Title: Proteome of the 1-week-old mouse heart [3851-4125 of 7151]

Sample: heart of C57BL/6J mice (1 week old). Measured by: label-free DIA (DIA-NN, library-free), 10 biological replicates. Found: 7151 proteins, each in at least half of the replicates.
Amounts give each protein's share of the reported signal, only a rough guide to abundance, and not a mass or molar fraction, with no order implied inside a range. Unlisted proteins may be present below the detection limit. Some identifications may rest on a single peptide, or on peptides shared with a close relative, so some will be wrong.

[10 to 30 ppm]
- 0610012G03Rik, RIKEN cDNA 0610012G03 gene [A0A0J9YTR2]
- Aaas, Aladin [P58742]
- Actl6b, Actin-like protein 6B [Q99MR0]
- Adnp, Activity-dependent neuroprotector homeobox protein [Q9Z103]
- Aebp1, Adipocyte enhancer-binding protein 1 [Q640N1]
- Agt, Angiotensinogen [P11859]
- Akap6, A kinase (PRKA) anchor protein 6 [E9Q9K8]
- Akr1c14, 3-alpha-hydroxysteroid dehydrogenase type 1 [Q91WT7]
- Alpk3, Alpha-protein kinase 3 [Q924C5]
- Anapc1, Anaphase-promoting complex subunit 1 [P53995]
- Antkmt, Adenine nucleotide translocase lysine N-methyltransferase [Q501J2]
- Arfgap3, ADP-ribosylation factor GTPase-activating protein 3 [Q9D8S3]
- Arfgef1, Brefeldin A-inhibited guanine nucleotide-exchange protein 1 [G3X9K3]
- Arhgap27, Rho GTPase-activating protein 27 [A2AB59]
- Arhgap35, Rho GTPase-activating protein 35 [Q91YM2]
- Arih2, E3 ubiquitin-protein ligase ARIH2 [Q9Z1K6]
- Atad2b, ATPase family, AAA domain-containing 2B [E9Q166]
- Atp11a, Phospholipid-transporting ATPase IH [P98197]
- Bag5, BAG family molecular chaperone regulator 5 [Q8CI32]
- Bccip, BRCA2 and CDKN1A-interacting protein [Q9CWI3]
- Bche, Cholinesterase [Q03311]
- Brd3, Bromodomain-containing protein 3 [Q8K2F0]
- Cacna1s, Voltage-dependent L-type calcium channel subunit alpha-1S [Q02789]
- Ccdc22, Coiled-coil domain-containing protein 22 [Q9JIG7]
- Cd2ap, CD2-associated protein [Q9JLQ0]
- Cdc34, Ubiquitin-conjugating enzyme E2 R1 [Q8CFI2]
- Cdc73, Parafibromin [Q8JZM7]
- Cdk2, Cyclin-dependent kinase 2 [P97377]
- Cdk4, Cyclin-dependent kinase 4 [P30285]
- Cdkn1b, Cyclin-dependent kinase inhibitor 1B [P46414]
- Cep170, Centrosomal protein of 170 kDa [Q6A065]
- Cfi, Complement factor I [Q61129]
- Chaf1a, Chromatin assembly factor 1 subunit A [Q9QWF0]
- Chchd5, Coiled-coil-helix-coiled-coil-helix domain-containing protein 5 [Q9CQP3]
- Chkb, Choline/ethanolamine kinase [O55229]
- Chmp6, Charged multivesicular body protein 6 [P0C0A3]
- Ciao3, Cytosolic iron-sulfur assembly component 3 [Q7TMW6]
- Clcn4, H(+)/Cl(-) exchange transporter 4 [Q61418]
- Cnot9, CCR4-NOT transcription complex subunit 9 [Q9JKY0]
- Cog5, Conserved oligomeric Golgi complex subunit 5 [Q8C0L8]
- Col5a1, Collagen alpha-1(V) chain [O88207]
- Cox16, Cytochrome c oxidase assembly protein COX16 homolog, mitochondrial [Q9CR63]
- Crebzf, CREB/ATF bZIP transcription factor [Q91ZR3]
- Cryl1, Lambda-crystallin homolog [Q99KP3]
- Ctcf, Transcriptional repressor CTCF [Q61164]
- Ctsl, Procathepsin L [P06797]
- Cttnbp2nl, CTTNBP2 N-terminal-like protein [Q99LJ0]
- Cul7, Cullin-7 [Q8VE73]
- Dctpp1, dCTP pyrophosphatase 1 [Q9QY93]
- Ddx3y, ATP-dependent RNA helicase DDX3Y [Q62095]
- Degs1, Sphingolipid delta(4)-desaturase DES1 [O09005]
- Dhcr7, 7-dehydrocholesterol reductase [O88455]
- Diaph1, Protein diaphanous homolog 1 [O08808]
- Dis3l2, DIS3-like exonuclease 2 [Q8CI75]
- Dnaaf9, Dynein axonemal assembly factor 9 [Q7TT23]
- Dpm3, Dolichol-phosphate mannosyltransferase subunit 3 [Q9D1Q4]
- Dpp4, Dipeptidyl peptidase 4 [P28843]
- Dpp9, Dipeptidyl peptidase 9 [Q8BVG4]
- Efemp2, EGF-containing fibulin-like extracellular matrix protein 2 [Q9WVJ9]
- Egln1, Egl nine homolog 1 [Q91YE3]
- Eif4e3, Eukaryotic translation initiation factor 4E type 3 [Q9DBB5]
- Elp2, Elongator complex protein 2 [Q91WG4]
- Enpep, Glutamyl aminopeptidase [P16406]
- Enpp3, Ectonucleotide pyrophosphatase/phosphodiesterase family member 3 [Q6DYE8]
- Evl, Ena/VASP-like protein [P70429]
- Exoc5, Exocyst complex component 5 [Q3TPX4]
- Exosc10, Exosome complex component 10 [P56960]
- Exosc8, Exosome complex component RRP43 [Q9D753]
- Fads3, Fatty acid desaturase 3 [Q9JJE7]
- Fam177a1, Protein FAM177A1 [Q8BR63]
- Fam3c, Protein FAM3C [Q91VU0]
- Fetub, Fetuin-B [Q9QXC1]
- Filip1, Filamin-A-interacting protein 1 [Q9CS72]
- Fkbp11, Peptidyl-prolyl cis-trans isomerase FKBP11 [Q9D1M7]
- Frem2, FRAS1-related extracellular matrix protein 2 [Q6NVD0]
- Frk, Tyrosine-protein kinase FRK [Q922K9]
- Gab1, GRB2-associated-binding protein 1 [Q9QYY0]
- Gabpa, GA-binding protein alpha chain [Q00422]
- Gbp7, Guanylate-binding protein 7 [Q91Z40]
- Gbp9, Guanylate-binding protein 9 [Q8BTS3]
- Gemin5, Gem-associated protein 5 [Q8BX17]
- Gga2, ADP-ribosylation factor-binding protein GGA2 [Q6P5E6]
- Gtf2f2, General transcription factor IIF subunit 2 [Q8R0A0]
- Gtf3c4, General transcription factor 3C polypeptide 4 [Q8BMQ2]
- Hdac7, Histone deacetylase 7 [Q8C2B3]
- Hmcn1, Hemicentin-1 [D3YXG0]
- Homer3, Homer protein homolog 3 [Q99JP6]
- Hspa13, Heat shock 70 kDa protein 13 [Q8BM72]
- Ifi35, Interferon-induced 35 kDa protein homolog [Q9D8C4]
- Ifitm2, Interferon-induced transmembrane protein 2 [Q99J93]
- Ints7, Integrator complex subunit 7 [Q7TQK1]
- Isg15, Ubiquitin-like protein ISG15 [Q64339]
- Islr, Immunoglobulin superfamily containing leucine-rich repeat protein [Q6GU68]
- Jak1, Tyrosine-protein kinase JAK1 [P52332]
- Kifc1, Kinesin-like protein KIFC1 [Q9QWT9]
- Lhpp, Phospholysine phosphohistidine inorganic pyrophosphate phosphatase [Q9D7I5]
- Lonp2, Lon protease homolog 2, peroxisomal [Q9DBN5]
- Lrrc10, Leucine-rich repeat-containing protein 10 [Q8K3W2]
- Mamdc4, Apical endosomal glycoprotein [A2AJA7]
- Man2a1, Alpha-mannosidase 2 [P27046]
- Map2, Microtubule-associated protein 2 [P20357]
- Mbnl3, Muscleblind-like protein 3 [Q8R003]
- Mboat7, Membrane-bound acylglycerophosphatidylinositol O-acyltransferase MBOAT7 [Q8CHK3]
- Micall1, MICAL-like protein 1 [Q8BGT6]
- Mink1, Misshapen-like kinase 1 [Q9JM52]
- Mmgt1, ER membrane protein complex subunit 5 [Q8K273]
- Mob2, MOB kinase activator 2 [Q8VI63]
- Mrfap1, MORF4 family-associated protein 1 [Q9CQL7]
- Mrpl42, Large ribosomal subunit protein mL42 [Q9CPV3]
- Mrpl51, Large ribosomal subunit protein mL51 [Q9CPY1]
- Mrpl57, Large ribosomal subunit protein mL63 [Q9CQF8]
- Mtm1, Myotubularin [Q9Z2C5]
- Mtmr2, Phosphatidylinositol-3,5-bisphosphate 3-phosphatase MTMR2 [Q9Z2D1]
- Mtr, Methionine synthase [A6H5Y3]
- Mtus2, Microtubule-associated tumor suppressor candidate 2 homolog [Q3UHD3]
- Myo18b, Myosin XVIIIb [E9PV66]
- Naa20, N-alpha-acetyltransferase 20 [P61600]
- Naa35, N-alpha-acetyltransferase 35, NatC auxiliary subunit [Q6PHQ8]
- Nipsnap1, Protein NipSnap homolog 1 [O55125]
- Nos3, Nitric oxide synthase 3 [P70313]
- Npm3, Nucleoplasmin-3 [Q9CPP0]
- Nudcd1, NudC domain-containing protein 1 [Q6PIP5]
- Nudcd3, NudC domain-containing protein 3 [Q8R1N4]
- Nup160, Nuclear pore complex protein Nup160 [Q9Z0W3]
- Nup50, Nuclear pore complex protein Nup50 [Q9JIH2]
- Optn, Optineurin [Q8K3K8]
- Papln, Papilin [Q9EPX2]
- Pde1a, Dual specificity calcium/calmodulin-dependent 3',5'-cyclic nucleotide phosphodiesterase 1A [Q61481]
- Pfdn4, Prefoldin subunit 4 [Q3UWL8]
- Pgpep1, Pyroglutamyl-peptidase 1 [Q9ESW8]
- Phldb2, Pleckstrin homology-like domain family B member 2 [Q8K1N2]
- Phox2b, Paired mesoderm homeobox protein 2B [O35690]
- Pi4ka, Phosphatidylinositol 4-kinase alpha [E9Q3L2]
- Pigt, GPI-anchor transamidase component PIGT [Q8BXQ2]
- Pkig, cAMP-dependent protein kinase inhibitor gamma [O70139]
- Plod2, Procollagen-lysine,2-oxoglutarate 5-dioxygenase 2 [Q9R0B9]
- Popdc3, Popeye domain-containing protein 3 [Q9ES81]
- Ppie, Peptidyl-prolyl cis-trans isomerase E [Q9QZH3]
- Ppp4r3a, Serine/threonine-protein phosphatase 4 regulatory subunit 3A [Q6P2K6]
- Prepl, Prolyl endopeptidase-like [Q8C167]
- Prkcb, Protein kinase C beta type [P68404]
- Psen1, Presenilin-1 [P49769]
- Ptdss1, Phosphatidylserine synthase 1 [Q99LH2]
- Ptk2b, Protein-tyrosine kinase 2-beta [Q9QVP9]
- Rabep2, Rab GTPase-binding effector protein 2 [Q91WG2]
- Rabgef1, Rab5 GDP/GTP exchange factor [Q9JM13]
- Ralgapb, Ral GTPase-activating protein subunit beta [Q8BQZ4]
- Rbm7, RNA-binding protein 7 [Q9CQT2]
- Rdh11, Retinol dehydrogenase 11 [Q9QYF1]
- Rest, RE1-silencing transcription factor [Q8VIG1]
- Retreg3, Reticulophagy regulator 3 [Q9CQV4]
- Rfc4, Replication factor C subunit 4 [Q99J62]
- Rigi, Antiviral innate immune response receptor RIG-I [Q6Q899]
- RO60, RNA-binding protein Ro60 [O08848]
- Rrs1, Ribosome biogenesis regulatory protein homolog [Q9CYH6]
- Rtf1, RNA polymerase-associated protein RTF1 homolog [A2AQ19]
- S100a8, Protein S100-A8 [P27005]
- Sacs, Sacsin [Q9JLC8]
- Scamp2, Secretory carrier-associated membrane protein 2 [Q9ERN0]
- Scamp4, Secretory carrier-associated membrane protein 4 [Q9JKV5]
- Scpep1, Retinoid-inducible serine carboxypeptidase [Q920A5]
- Sec24a, Protein transport protein Sec24A [Q3U2P1]
- Septin5, Septin-5 [Q9Z2Q6]
- Serinc1, Serine incorporator 1 [Q9QZI8]
- Sh2d4a, SH2 domain-containing protein 4A [Q9D7V1]
- Shroom3, Protein Shroom3 [Q9QXN0]
- Sigmar1, Sigma non-opioid intracellular receptor 1 [O55242]
- Sin3a, Paired amphipathic helix protein Sin3a [Q60520]
- Slc35b2, Adenosine 3'-phospho 5'-phosphosulfate transporter 1 [Q91ZN5]
- Sltm, SAFB-like transcription modulator [Q8CH25]
- Smarcc1, SWI/SNF complex subunit SMARCC1 [P97496]
- Smarcd2, SWI/SNF-related matrix-associated actin-dependent regulator of chromatin subfamily D member 2 [Q99JR8]
- Smim12, Small integral membrane protein 12 [Q78RX3]
- Smyd5, Protein-lysine N-trimethyltransferase SMYD5 [Q3TYX3]
- Spryd7, SPRY domain-containing protein 7 [Q3TFQ1]
- Sqstm1, Sequestosome-1 [Q64337]
- Stag1, Cohesin subunit SA-1 [Q9D3E6]
- Stam2, Signal transducing adapter molecule 2 [O88811]
- Stfa1, Stefin-1 [P35175]
- Sts, Steryl-sulfatase [P50427]
- Synm, Synemin [Q70IV5]
- Tab1, TGF-beta-activated kinase 1 and MAP3K7-binding protein 1 [Q8CF89]
- Tanc1, Protein TANC1 [Q0VGY8]
- Tatdn1, Deoxyribonuclease TATDN1 [Q6P8M1]
- Tbcd, Tubulin-specific chaperone D [Q8BYA0]
- Tefm, Transcription elongation factor, mitochondrial [Q5SSK3]
- Tex264, Testis-expressed protein 264 homolog [E9Q137]
- Tfb1m, Dimethyladenosine transferase 1, mitochondrial [Q8JZM0]
- Thoc6, THO complex subunit 6 homolog [Q5U4D9]
- Tmed3, Transmembrane emp24 domain-containing protein 3 [Q78IS1]
- Tmem263, Transmembrane protein 263 [Q9DAM7]
- Tmf1, TATA element modulatory factor [B9EKI3]
- Tmprss7, Transmembrane protease serine 7 [Q8BIK6]
- Tns3, Tensin-3 [Q5SSZ5]
- Top2a, DNA topoisomerase 2-alpha [Q01320]
- Top3b, DNA topoisomerase 3-beta-1 [Q9Z321]
- Tor1aip2, Torsin-1A-interacting protein 2 [Q8BYU6]
- Tpmt, Thiopurine S-methyltransferase [O55060]
- Trak1, Trafficking kinesin-binding protein 1 [Q6PD31]
- Triobp, TRIO and F-actin-binding protein [Q99KW3]
- Trmt1, tRNA (guanine(26)-N(2))-dimethyltransferase [Q3TX08]
- Tsen34, tRNA-splicing endonuclease subunit Sen34 [Q8BMZ5]
- Ttll11, Tubulin polyglutamylase TTLL11 [A4Q9F4]
- Txnl4a, Thioredoxin-like protein 4A [P83877]
- Ubac1, Ubiquitin-associated domain-containing protein 1 [Q8VDI7]
- Ube2c, Ubiquitin-conjugating enzyme E2 C [Q9D1C1]
- Ube2e3, Ubiquitin-conjugating enzyme E2 E3 [P52483]
- Ube2o, (E3-independent) E2 ubiquitin-conjugating enzyme UBE2O [Q6ZPJ3]
- Ubxn4, UBX domain-containing protein 4 [Q8VCH8]
- Umod, Uromodulin [Q91X17]
- Unc119b, Protein unc-119 homolog B [Q8C4B4]
- Usp34, Ubiquitin carboxyl-terminal hydrolase 34 [Q6ZQ93]
- Vangl2, Vang-like protein 2 [Q91ZD4]
- Xpo4, Exportin-4 [Q9ESJ0]
- Xrn1, 5'-3' exoribonuclease 1 [P97789]
- Yipf3, Protein YIPF3 [Q3UDR8]
- Yipf4, Protein YIPF4 [Q8C407]
- Ylpm1, YLP motif-containing protein 1 [Q9R0I7]
- Ythdc1, YTH domain-containing protein 1 [E9Q5K9]
- Ythdf1, YTH domain-containing family protein 1 [P59326]
- Yy1, Transcriptional repressor protein YY1 [Q00899]
- Znf638, Zinc finger protein 638 [Q61464]

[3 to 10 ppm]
- Akap11, A kinase (PRKA) anchor protein 11 [E9Q777]
- Appl2, DCC-interacting protein 13-beta [Q8K3G9]
- Arid1b, AT-rich interactive domain-containing protein 1B [E9Q4N7]
- Atat1, Alpha-tubulin N-acetyltransferase 1 [Q8K341]
- Caskin2, Caskin-2 [Q8VHK1]
- Cdkn2c, Cyclin-dependent kinase 4 inhibitor C [Q60772]
- Clcc1, Chloride channel CLIC-like protein 1 [Q99LI2]
- Cox4i2, Cytochrome c oxidase subunit 4 isoform 2, mitochondrial [Q91W29]
- Crnkl1, Crooked neck-like protein 1 [P63154]
- Csad, Cysteine sulfinic acid decarboxylase [Q9DBE0]
- Ctdp1, RNA polymerase II subunit A C-terminal domain phosphatase [Q7TSG2]
- Cutc, Copper homeostasis protein cutC homolog [Q9D8X1]
- Dmxl1, DmX-like protein 1 [Q6PNC0]
- Fads1, Acyl-CoA (8-3)-desaturase [Q920L1]
- Fam107b, Protein FAM107B [Q3TGF2]
- Far1, Fatty acyl-CoA reductase 1 [Q922J9]
- Fbxw8, F-box/WD repeat-containing protein 8 [Q8BIA4]
- Galc, Galactocerebrosidase [P54818]
- Gga3, ADP-ribosylation factor-binding protein GGA3 [Q8BMI3]
- Gpihbp1, Glycosylphosphatidylinositol-anchored high density lipoprotein-binding protein 1 [Q9D1N2]
- Grk2, Beta-adrenergic receptor kinase 1 [Q99MK8]
- H2-Q10, H-2 class I histocompatibility antigen, Q10 alpha chain [P01898]
- Hcls1, Hematopoietic lineage cell-specific protein [P49710]
- Itch, E3 ubiquitin-protein ligase Itchy [Q8C863]
- Itm2b, Integral membrane protein 2B [O89051]
- Lrrc8a, Volume-regulated anion channel subunit LRRC8A [Q80WG5]
- Mars2, Methionine--tRNA ligase, mitochondrial [Q499X9]
- Mettl16, RNA N(6)-adenosine-methyltransferase METTL16 [Q9CQG2]
- Mrpl33, Large ribosomal subunit protein bL33m [Q9CQP0]
- Myct1, Myc target protein 1 [Q8R411]
- Nifk, MKI67 FHA domain-interacting nucleolar phosphoprotein [Q91VE6]
- Nip7, 60S ribosome subunit biogenesis protein NIP7 homolog [Q9CXK8]
- Nos1, Nitric oxide synthase 1 [Q9Z0J4]
- Pdcd4, Programmed cell death protein 4 [Q61823]
- Pdf, Peptide deformylase, mitochondrial [S4R2K0]
- Pex5, Peroxisomal targeting signal 1 receptor [O09012]
- Polr2f, DNA-directed RNA polymerases I, II, and III subunit RPABC2 [P61219]
- Pum2, Pumilio homolog 2 [Q80U58]
- Safb2, Scaffold attachment factor B2 [Q80YR5]
- Scn2b, Sodium channel regulatory subunit beta-2 [Q56A07]
- Scyl2, SCY1-like protein 2 [Q8CFE4]
- Sdf2l1, Stromal cell-derived factor 2-like protein 1 [Q9ESP1]
- Sh3kbp1, SH3 domain-containing kinase-binding protein 1 [Q8R550]
- Syk, Tyrosine-protein kinase SYK [P48025]
- Taar5, Trace amine-associated receptor 5 [Q5QD14]
- Tbc1d4, TBC1 domain family member 4 [Q8BYJ6]
- Tmem41b, Transmembrane protein 41B [Q8K1A5]
- Trp53i11, Tumor protein p53-inducible protein 11 [Q4QQM4]
- Txndc15, Thioredoxin domain-containing protein 15 [Q6P6J9]
- Uba5, Ubiquitin-like modifier-activating enzyme 5 [Q8VE47]
- Ube2f, NEDD8-conjugating enzyme UBE2F [Q9CY34]
- Utp20, Small subunit processome component 20 homolog [Q5XG71]
- Zfy2, Zinc finger Y-chromosomal protein 2 [P20662]